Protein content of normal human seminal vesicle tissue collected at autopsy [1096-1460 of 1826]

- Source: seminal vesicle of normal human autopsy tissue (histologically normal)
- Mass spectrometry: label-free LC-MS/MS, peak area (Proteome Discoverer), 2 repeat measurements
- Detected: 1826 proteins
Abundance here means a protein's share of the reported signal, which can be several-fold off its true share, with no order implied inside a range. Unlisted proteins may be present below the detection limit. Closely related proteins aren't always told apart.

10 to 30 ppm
- AAMDC
- ABHD10
- ACAT2
- ACE
- ACLY
- ACOT1
- ACOT13
- ACOT7
- ACYP1
- ADD3
- ADISSP
- ADK
- ADPRS
- ADSL
- AHSP
- AIFM1
- AK2
- ANK1
- ANP32A
- ANXA11
- AOX1
- AP3B1
- APIP
- APOL1
- ARL6IP1
- ARPC1A
- ARPC1B
- ASMTL
- ATL3
- ATP5F1E
- B4GALT1
- BCAP31
- BROX
- BST2
- BTF3
- C1R
- C4BPA
- C8B
- C8G
- CCDC185
- CCDC198
- CCT5
- CD93
- CFHR5
- CHCHD2
- CHL1
- CLTA
- CNRIP1
- COL12A1
- COMT
- COPA
- COPG1
- COPS2
- COPS3
- COPZ1
- CORO1A
- COTL1
- CPE
- CPNE1
- CPVL
- CPZ
- CRTAC1
- CTNNA1
- CTNNB1
- CYFIP1
- DAZAP1
- DBH
- DCTN1
- DDB1
- DDI2
- DDX1
- DDX17
- DDX3X
- DDX3Y
- DDX5
- DGLUCY
- DHX15
- DNAJA2
- DNASE2
- DNM1L
- DUT
- ECM1
- EFEMP2
- EFHD2
- EFTUD2
- EHD1
- EHD4
- EIF3C
- EIF3E
- EIF3F
- EIF3L
- EIF4B
- EPB42
- EPRS1
- ERAP1
- ERH
- ERO1A
- ESRP1
- ESRP2
- ESYT1
- EWSR1
- FAM186B
- FBLN5
- FBP2
- FDPS
- FER1L4
- FIS1
- FKBP4
- FLII
- FLOT1
- FLOT2
- FUBP1
- FUCA1
- FUS
- G6PD
- GBP1
- GBP2
- GCLC
- GET3
- GGT5
- GLA
- GLIPR2
- GMPPA
- GMPR2
- GNG2
- GNS
- GPX1
- GRN
- GSPT1
- GSTT2B
- HAAO
- HABP2
- HDGF
- HEXA
- HEXB
- HGS
- HIBADH
- HIBCH
- HLA-A
- HLA-B
- HLA-C
- HLA-E
- HMGN2
- HNRNPA0
- HNRNPH3
- HNRNPL
- HNRNPU
- HSD17B4
- HSPH1
- HYOU1
- IDH3G
- IGFBP7
- IGKV4-1
- IMMT
- IPO5
- IPO7
- ISYNA1
- ITGA5
- ITGB4
- ITLN1
- JUP
- KHDRBS1
- KLC1
- KLC2
- KLKB1
- KPNA4
- KRT9
- KTN1
- LHPP
- LIN7C
- LMAN1
- LPL
- LRP1
- LRRC40
- LSS
- MACROH2A2
- MANF
- MAT2A
- ME2
- MECP2
- MFAP4
- MFGE8
- MGP
- MOGS
- MRC1
- MRGPRF
- MYOF
- NAPG
- NAPRT
- NDUFA9
- NEGR1
- NEK9
- NHLRC2
- NIT1
- NME3
- NPLOC4
- NT5E
- NUCB1
- NUDC
- NUDT21
- NXN
- OAT
- OGN
- OLA1
- OLFML1
- OSBPL1A
- PABPC4
- PBDC1
- PCBD1
- PCCA
- PDCD4
- PDCD5
- PDLIM4
- PDLIM5
- PEPD
- PFDN4
- PFN2
- PI16
- PLA1A
- PLXDC2
- PNPO
- PODN
- POGLUT3
- POLD1
- PON1
- PPIC
- PPP1R12A
- PPP2CA
- PPP2CB
- PPP3CC
- PRAF2
- PRKACA
- PRKACB
- PRKAR2A
- PRKG1
- PRMT1
- PROCR
- PROS1
- PRPF19
- PRSS3
- PSMB1
- PSMB3
- PSMB8
- PSMC5
- PSMD5
- PTK2
- PTPN11
- QNG1
- RAB21
- RAB23
- RALA
- RAP2A
- RAP2B
- RARRES2
- RARS1
- RBM28
- RBPMS
- RO60
- RPA1
- RPA2
- RPL10A
- RPL15
- RPL17
- RPL18A
- RPL3
- RPL34
- RPL36AL
- RPL3L
- RPL6
- RPL8
- RPL9
- RPN2
- RPS10
- RPS18
- RPS23
- RPS4Y1
- RPS5
- RPS6
- RPS9
- RRBP1
- RTN3
- RUVBL2
- SBDS
- SCFD1
- SEC13
- SEC22B
- SEC24C
- SERPINB9
- SET
- SF3B3
- SGTA
- SH3GLB2
- SLC25A24
- SLC3A2
- SNX1
- SNX2
- SNX3
- SPARCL1
- SPTA1
- SPTB
- SRC
- SSB
- SSR1
- SSR4
- STAT3
- STT3A
- STX12
- SUCLA2
- SUCLG2
- SUMF2
- SUOX
- SVIL
- SYNE1
- TAF15
- TARS1
- TBCB
- TECR
- TH
- TMED7
- TMEM43
- TMOD3
- TMPO
- TMSB10
- TNPO2
- TPD52
- TPP2
- TTR
- TUBAL3
- TWF2
- TWNK
- TXNRD1
- UBA2
- UBE2I
- UBE2L5
- UBQLN1
- UBQLN4
- UFL1
- UGDH
- UPF1
- USP5
- VAPB
- VARS1
- VAT1L
- YARS1

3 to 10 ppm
- AMPD2
- CD177
- CISD1
- CSPG4
- DDX6
- ECI1
- HMGN4
- MAP3K3
- ME1
- NDUFB4
- PACSIN2
- PDHA1
- PHYHD1
- PIGR
- PRKAR1A
- PRKCA
- PTGFRN
- RIMBP3
- RPS26
- RPS27
- SFXN3